**Ferritin light chain (FTL) in Felis catus**

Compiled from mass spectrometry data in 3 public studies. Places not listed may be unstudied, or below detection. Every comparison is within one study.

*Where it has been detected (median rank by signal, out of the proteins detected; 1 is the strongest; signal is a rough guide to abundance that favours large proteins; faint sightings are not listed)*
oocytes [rank 370 of 3200 (1 study)]
connective tissue [rank 290 of 1800 (1 study)]

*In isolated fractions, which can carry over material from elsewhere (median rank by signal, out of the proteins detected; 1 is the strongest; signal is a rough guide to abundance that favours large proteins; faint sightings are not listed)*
kidney, amyloid fibril extract [rank 69 of 390 (1 study)]